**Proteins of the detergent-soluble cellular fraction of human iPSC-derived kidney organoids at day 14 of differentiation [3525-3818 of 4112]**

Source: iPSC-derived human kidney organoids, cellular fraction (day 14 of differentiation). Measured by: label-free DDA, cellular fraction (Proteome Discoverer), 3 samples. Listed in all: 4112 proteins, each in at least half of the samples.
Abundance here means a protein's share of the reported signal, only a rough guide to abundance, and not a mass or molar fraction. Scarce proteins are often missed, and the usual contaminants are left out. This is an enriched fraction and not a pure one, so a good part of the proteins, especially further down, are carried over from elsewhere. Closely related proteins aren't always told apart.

| gene | share (ppm) | detected in | usual location |
| --- | --- | --- | --- |
| RBM45 | 5.7 | 3/3 | cytoplasm and nucleus |
| LOC101060460 | 5.7 | 3/3 |  |
| ADAM17 | 5.7 | 3/3 |  |
| A0A0D9SFF8 | 5.7 | 3/3 |  |
| MTMR1 | 5.7 | 3/3 |  |
| CHMP2B | 5.7 | 3/3 |  |
| TTI2 | 5.7 | 3/3 |  |
| A0A0A0MR09 | 5.6 | 3/3 |  |
| CAPN6 | 5.6 | 3/3 |  |
| ZNF592 | 5.6 | 3/3 | nucleus |
| XPNPEP3 | 5.6 | 3/3 | mitochondrion and cytoplasm |
| ARHGEF12 | 5.6 | 3/3 |  |
| GTF2B | 5.6 | 3/3 | nucleus and chromosome |
| FAT1 | 5.6 | 3/3 | cell membrane and nucleus |
| TBK1 | 5.6 | 3/3 | cytoplasm |
| LGALS8 | 5.6 | 3/3 |  |
| PGM2L1 | 5.5 | 3/3 | cytoplasm and cytosol |
| NOP16 | 5.5 | 3/3 |  |
| H2AC21 | 5.5 | 3/3 | nucleus and chromosome |
| MPP5 | 5.5 | 3/3 |  |
| EHD4 | 5.5 | 3/3 | early endosome membrane and recycling endosome membrane |
| USF1 | 5.5 | 3/3 | nucleus |
| B3GNT1 | 5.5 | 3/3 |  |
| NOL10 | 5.5 | 3/3 | nucleus and nucleolus |
| B4DRJ1 | 5.5 | 3/3 |  |
| ENPP1 | 5.5 | 3/3 | cell membrane and basolateral cell membrane |
| INTS7 | 5.5 | 3/3 | nucleus and chromosome |
| DHFR | 5.5 | 3/3 |  |
| DSN1 | 5.5 | 3/3 | nucleus and chromosome |
| TRMT6 | 5.5 | 3/3 | nucleus |
| STX3 | 5.5 | 3/3 |  |
| DIPK2A | 5.5 | 3/3 | cytoplasmic vesicle and copi-coated vesicle |
| HIRA | 5.5 | 3/3 | nucleus and pml body |
| PARD3 | 5.4 | 3/3 |  |
| HS1BP3 | 5.4 | 3/3 |  |
| SUGP1 | 5.4 | 3/3 | nucleus |
| RPL7L1 | 5.4 | 3/3 |  |
| PHLDB1 | 5.4 | 3/3 |  |
| ZNF579 | 5.4 | 3/3 | nucleus |
| CRACD | 5.4 | 3/3 |  |
| FBLN7 | 5.4 | 3/3 | secreted and extracellular space |
| ZNF687 | 5.4 | 3/3 | cytoplasm and nucleus |
| TRIM26 | 5.4 | 3/3 | cytoplasm and nucleus |
| MCRIP1 | 5.4 | 3/3 |  |
| IMP4 | 5.3 | 3/3 |  |
| B3GALT6 | 5.3 | 3/3 | Golgi |
| ABHD14B | 5.3 | 3/3 |  |
| MCM3AP | 5.3 | 3/3 | nucleus and nuclear pore complex |
| ITGA2 | 5.3 | 3/3 | membrane |
| ZFX | 5.3 | 3/3 | nucleus |
| MED1 | 5.2 | 3/3 | nucleus |
| BAZ1A | 5.2 | 3/3 | nucleus |
| BEND3 | 5.2 | 3/3 | nucleus and nucleolus |
| RTRAF | 5.2 | 3/3 | nucleus and cytoplasm |
| CASP6 | 5.2 | 3/3 | cytoplasm and nucleus |
| WDR37 | 5.2 | 3/3 | cytoplasm and nucleus |
| PDDC1 | 5.2 | 3/3 |  |
| CLPTM1L | 5.2 | 3/3 |  |
| EDNRA | 5.2 | 3/3 | cell membrane |
| SPINT2 | 5.2 | 3/3 |  |
| TNS2 | 5.2 | 3/3 | cell junction and focal adhesion |
| RB1CC1 | 5.2 | 3/3 |  |
| IPO11 | 5.2 | 3/3 |  |
| EZH2 | 5.2 | 3/3 | nucleus |
| BAZ2A | 5.2 | 3/3 |  |
| ATG7 | 5.1 | 3/3 |  |
| COA5 | 5.1 | 3/3 |  |
| MAP4K5 | 5.1 | 3/3 |  |
| YIF1A | 5.1 | 3/3 | endoplasmic reticulum and Golgi |
| CDH11 | 5.1 | 3/3 |  |
| FN3K | 5.1 | 3/3 |  |
| NVL | 5.1 | 3/3 | nucleus and nucleoplasm |
| BPNT2 | 5.1 | 3/3 | Golgi |
| AGMAT | 5.1 | 3/3 | mitochondrion |
| TOM1 | 5.1 | 3/3 | cytoplasm and endosome membrane |
| COMMD2 | 5.1 | 3/3 |  |
| AMFR | 5 | 3/3 | endoplasmic reticulum |
| LGALS3 | 5 | 3/3 |  |
| NME3 | 5 | 3/3 | mitochondrion and cytoplasm |
| YEATS4 | 5 | 3/3 | nucleus |
| TRMT5 | 5 | 3/3 | mitochondrion and nucleus |
| ECSIT | 5 | 3/3 | cytoplasm and nucleus |
| MED14 | 5 | 3/3 | nucleus |
| BRAT1 | 5 | 3/3 | nucleus and cytoplasm |
| MSTO2P | 5 | 3/3 |  |
| NOVA1 | 5 | 3/3 |  |
| RAD23A | 5 | 3/3 | nucleus |
| NDUFB8 | 4.9 | 3/3 | mitochondrion |
| TOP3A | 4.9 | 3/3 | mitochondrion |
| EIF1B | 4.9 | 3/3 |  |
| QTRT1 | 4.9 | 3/3 | cytoplasm and mitochondrion |
| LMF2 | 4.9 | 3/3 | endoplasmic reticulum |
| ZNF219 | 4.9 | 3/3 | nucleus |
| MPDZ | 4.9 | 3/3 | cell membrane and apical cell membrane |
| GINS1 | 4.9 | 3/3 | nucleus and chromosome |
| MRM3 | 4.9 | 3/3 |  |
| CCDC86 | 4.9 | 3/3 | nucleus and chromosome |
| PPM1H | 4.9 | 3/3 | nucleus and cytoplasm |
| SRP19 | 4.9 | 3/3 |  |
| CRYL1 | 4.9 | 3/3 | cytoplasm |
| INPP5K | 4.9 | 3/3 |  |
| GOLGA3 | 4.9 | 3/3 | cytoplasm and Golgi |
| TRIP11 | 4.9 | 3/3 | Golgi and cytoplasm |
| FAM120B | 4.8 | 3/3 |  |
| TMEM192 | 4.8 | 3/3 | lysosome and late endosome |
| POLG | 4.8 | 3/3 |  |
| PTDSS1 | 4.8 | 3/3 |  |
| MON2 | 4.8 | 3/3 |  |
| GPR107 | 4.8 | 3/3 |  |
| RPS6KA1 | 4.8 | 3/3 |  |
| SCML2 | 4.8 | 3/3 | nucleus |
| ARPC5L | 4.8 | 3/3 | cytoplasm and cytoskeleton |
| CERT1 | 4.8 | 3/3 | cytoplasm and Golgi |
| REEP3 | 4.8 | 3/3 |  |
| ITGA3 | 4.8 | 3/3 | cell membrane and cell projection |
| ARSK | 4.8 | 3/3 |  |
| COG3 | 4.7 | 3/3 | Golgi |
| MARK2 | 4.7 | 3/3 |  |
| PATL1 | 4.7 | 3/3 | cytoplasm and p-body |
| DNAJC1 | 4.7 | 3/3 |  |
| ADRBK1 | 4.7 | 3/3 |  |
| TRAPPC6B | 4.7 | 3/3 | Golgi and endoplasmic reticulum |
| SELENOF | 4.7 | 3/3 | endoplasmic reticulum |
| PREPL | 4.7 | 3/3 | cytoplasm and cytosol |
| UBQLN2 | 4.7 | 2/3 |  |
| AZI1 | 4.7 | 3/3 |  |
| ORMDL3 | 4.7 | 3/3 | endoplasmic reticulum |
| CD3EAP | 4.7 | 3/3 |  |
| HPDL | 4.6 | 3/3 | mitochondrion |
| SMG9 | 4.6 | 3/3 |  |
| TRIM27 | 4.6 | 3/3 | nucleus and cytoplasm |
| METTL13 | 4.6 | 3/3 |  |
| DOCK6 | 4.6 | 3/3 | cytoplasm and perinuclear region |
| CDKAL1 | 4.6 | 3/3 | endoplasmic reticulum |
| FNBP1 | 4.6 | 3/3 |  |
| TIMM22 | 4.6 | 3/3 | mitochondrion |
| ZBED1 | 4.6 | 3/3 | nucleus and pml body |
| SAMHD1 | 4.6 | 3/3 | nucleus and chromosome |
| RFTN2 | 4.6 | 3/3 | cell membrane |
| PHF14 | 4.5 | 3/3 | nucleus and chromosome |
| URB1 | 4.5 | 3/3 | nucleus and nucleolus |
| UTP25 | 4.5 | 3/3 | nucleus and nucleolus |
| FKBP15 | 4.5 | 3/3 |  |
| CMBL | 4.5 | 3/3 | cytoplasm and cytosol |
| RBM19 | 4.5 | 3/3 | nucleus and nucleolus |
| EMILIN3 | 4.5 | 3/3 | secreted and extracellular space |
| NFKB1 | 4.5 | 3/3 |  |
| GYG1 | 4.5 | 3/3 |  |
| PPT2-EGFL8 | 4.5 | 3/3 |  |
| FHIT | 4.4 | 3/3 | cytoplasm and mitochondrion |
| SFRP2 | 4.4 | 3/3 | secreted |
| TBC1D5 | 4.4 | 3/3 | endosome membrane and cytoplasmic vesicle |
| TXNIP | 4.4 | 3/3 |  |
| HLA-B | 4.4 | 3/3 | cell membrane and endoplasmic reticulum |
| DPH5 | 4.4 | 3/3 |  |
| THSD4 | 4.4 | 3/3 | secreted and extracellular space |
| PPAN-P2RY11 | 4.4 | 3/3 |  |
| DSC2 | 4.4 | 3/3 |  |
| CERS6 | 4.4 | 3/3 | endoplasmic reticulum |
| SCAF1 | 4.4 | 3/3 | nucleus |
| PLS1 | 4.4 | 3/3 | cytoplasm and cell projection |
| HOXA11 | 4.4 | 3/3 |  |
| MPHOSPH10 | 4.3 | 3/3 |  |
| HMCN1 | 4.3 | 3/3 | secreted and extracellular space |
| ANKLE2 | 4.3 | 3/3 |  |
| RRAS | 4.3 | 3/3 | cell membrane |
| KIF20A | 4.3 | 3/3 | Golgi and cytoplasm |
| GAS1 | 4.3 | 3/3 | cell membrane |
| GATB | 4.3 | 3/3 |  |
| ZNF830 | 4.3 | 3/3 |  |
| GCHFR | 4.2 | 3/3 | nucleus and cytoplasm |
| LEPROTL1 | 4.2 | 3/3 |  |
| TOE1 | 4.2 | 3/3 | nucleus and nucleolus |
| NEDD4L | 4.2 | 3/3 | cytoplasm and Golgi |
| PNO1 | 4.2 | 3/3 |  |
| OCRL | 4.2 | 3/3 | cytoplasmic vesicle and phagosome membrane |
| RAI1 | 4.2 | 3/3 | cytoplasm and nucleus |
| CCDC97 | 4.2 | 3/3 |  |
| IRF3 | 4.1 | 3/3 |  |
| DNAJC17 | 4.1 | 3/3 | cytoplasm and nucleus |
| AKT2 | 4.1 | 3/3 | cytoplasm and nucleus |
| UBP1 | 4.1 | 3/3 |  |
| EPS15 | 4.1 | 3/3 | cytoplasm and cell membrane |
| NUDCD3 | 4.1 | 3/3 |  |
| TTC17 | 4.1 | 3/3 | cytoplasm and cell membrane |
| RNF138 | 4.1 | 3/3 | chromosome |
| SEMA4C | 4.1 | 3/3 | postsynaptic density membrane and cytoplasmic vesicle |
| IGSF8 | 4.1 | 3/3 | cell membrane |
| KIAA0319L | 4.1 | 3/3 |  |
| NOP9 | 4.1 | 3/3 |  |
| UTP6 | 4.1 | 3/3 |  |
| HEXIM1 | 4.1 | 3/3 |  |
| RAP1A | 4 | 3/3 | cell membrane and cytoplasm |
| PPP1R18 | 4 | 3/3 |  |
| PKD2 | 4 | 3/3 | cell projection and cilium membrane |
| NCEH1 | 4 | 3/3 |  |
| LRRFIP1 | 4 | 2/3 |  |
| CDS2 | 4 | 3/3 |  |
| UACA | 4 | 3/3 |  |
| DBI | 3.9 | 3/3 |  |
| ATP7A | 3.9 | 3/3 | Golgi and cell membrane |
| FBLIM1 | 3.9 | 3/3 | cell junction and focal adhesion |
| HMGXB4 | 3.9 | 3/3 |  |
| VPS52 | 3.9 | 3/3 | Golgi and endosome membrane |
| AGAP3 | 3.9 | 3/3 | cytoplasm |
| UXS1 | 3.9 | 3/3 |  |
| ANKZF1 | 3.9 | 3/3 | cytoplasm |
| ZFTRAF1 | 3.9 | 3/3 | cytoplasm and perinuclear region |
| ZNF451 | 3.9 | 3/3 |  |
| PPFIBP1 | 3.9 | 3/3 | cytoplasm and cell cortex |
| PRSS23 | 3.9 | 3/3 |  |
| CDC27 | 3.9 | 3/3 |  |
| TSC1 | 3.9 | 3/3 | lysosome and cytoplasm |
| LOC727737 | 3.9 | 3/3 |  |
| GEMIN2 | 3.8 | 3/3 | nucleus and gem |
| PIK3C2A | 3.8 | 3/3 | cell membrane and cytoplasmic vesicle |
| BPGM | 3.8 | 3/3 |  |
| CBX8 | 3.8 | 3/3 | nucleus |
| TMEM132A | 3.8 | 3/3 | Golgi and endoplasmic reticulum |
| MAPKAPK2 | 3.8 | 3/3 | cytoplasm and nucleus |
| LRP4 | 3.8 | 3/3 | cell membrane |
| HABP4 | 3.8 | 3/3 | nucleus and cytoplasm |
| ATF7IP | 3.8 | 3/3 | nucleus |
| FRK | 3.8 | 3/3 | cytoplasm and nucleus |
| ARFGAP3 | 3.8 | 3/3 | cytoplasm and Golgi |
| RPP38 | 3.8 | 3/3 | nucleus and nucleolus |
| FLRT3 | 3.8 | 3/3 | cell membrane and presynaptic cell membrane |
| HDDC2 | 3.8 | 3/3 |  |
| TEAD1 | 3.8 | 3/3 | nucleus |
| PLEKHA5 | 3.8 | 3/3 | cytoplasm |
| BMP7 | 3.8 | 3/3 |  |
| M0R2C6 | 3.7 | 3/3 |  |
| TOP3B | 3.7 | 3/3 |  |
| HSPA12B | 3.7 | 3/3 |  |
| CHSY1 | 3.7 | 3/3 |  |
| POLR3A | 3.7 | 3/3 | nucleus and cytoplasm |
| RACGAP1 | 3.7 | 3/3 | nucleus and cytoplasm |
| CRAT | 3.7 | 3/3 | endoplasmic reticulum and peroxisome |
| ABT1 | 3.7 | 3/3 | nucleus and nucleolus |
| PARD6G | 3.7 | 3/3 | cytoplasm and cell membrane |
| MEX3B | 3.7 | 3/3 | nucleus and cytoplasm |
| CEP170 | 3.7 | 3/3 |  |
| NOMO2 | 3.7 | 3/3 | endoplasmic reticulum |
| NOL11 | 3.7 | 3/3 | nucleus and nucleolus |
| SURF6 | 3.7 | 3/3 | nucleus and nucleoplasm |
| MEX3D | 3.7 | 3/3 | cytoplasm and nucleus |
| CKAP2 | 3.7 | 3/3 |  |
| NEK6 | 3.6 | 3/3 |  |
| LDB2 | 3.6 | 3/3 |  |
| ZNF521 | 3.6 | 3/3 |  |
| CHCHD1 | 3.6 | 3/3 | mitochondrion and nucleus |
| CROCC | 3.6 | 2/3 | cytoplasm and cytoskeleton |
| TJAP1 | 3.6 | 3/3 | Golgi and cell junction |
| RFX5 | 3.6 | 3/3 |  |
| SORCS2 | 3.6 | 3/3 |  |
| BAD | 3.6 | 3/3 | mitochondrion and cytoplasm |
| INPP5F | 3.5 | 3/3 | membrane and clathrin-coated pit |
| NPHS1 | 3.5 | 3/3 | cell membrane |
| MORC2 | 3.5 | 3/3 | nucleus and cytoplasm |
| CA2 | 3.5 | 3/3 | cytoplasm and cell membrane |
| TCF20 | 3.5 | 3/3 | nucleus |
| CRISPLD1 | 3.5 | 3/3 | secreted |
| MFN1 | 3.5 | 3/3 |  |
| LYN | 3.5 | 3/3 | cell membrane and nucleus |
| ALG2 | 3.5 | 3/3 | endoplasmic reticulum |
| HMBS | 3.4 | 3/3 |  |
| WDR13 | 3.4 | 3/3 | nucleus |
| ITGA1 | 3.4 | 3/3 | membrane |
| MOXD1 | 3.4 | 3/3 | endoplasmic reticulum |
| KIAA1033 | 3.4 | 3/3 |  |
| FAM65A | 3.4 | 3/3 |  |
| CTDP1 | 3.4 | 3/3 |  |
| NFU1 | 3.4 | 3/3 | mitochondrion and cytoplasm |
| A0A087X2D8 | 3.4 | 3/3 |  |
| AFAP1L2 | 3.3 | 3/3 |  |
| XRCC4 | 3.3 | 3/3 | nucleus and chromosome |
| URB2 | 3.3 | 3/3 | nucleus and nucleolus |
| CARMIL1 | 3.3 | 3/3 | cytoplasm and cytoskeleton |
| LLGL2 | 3.3 | 3/3 |  |
| EXOC2 | 3.3 | 3/3 |  |
| TSSC1 | 3.3 | 3/3 |  |
| RAB6B | 3.3 | 3/3 | Golgi and endoplasmic reticulum |
| EML3 | 3.3 | 3/3 | cytoplasm and cytoskeleton |
| AHCYL2 | 3.3 | 3/3 |  |
| LGALS3BP | 3.3 | 3/3 |  |
| DENR | 3.3 | 3/3 | cytoplasm |
| HMG20A | 3.3 | 3/3 |  |
| KRR1 | 3.3 | 3/3 |  |
| MAGI1 | 3.3 | 3/3 |  |
| PLTP | 3.2 | 3/3 | secreted and nucleus |
| NIBAN1 | 3.2 | 3/3 | cytoplasm and membrane |
| STK4 | 3.2 | 3/3 | cytoplasm and nucleus |
| ST6GALNAC3 | 3.2 | 3/3 | Golgi |
| CNOT6 | 3.2 | 3/3 | cytoplasm and nucleus |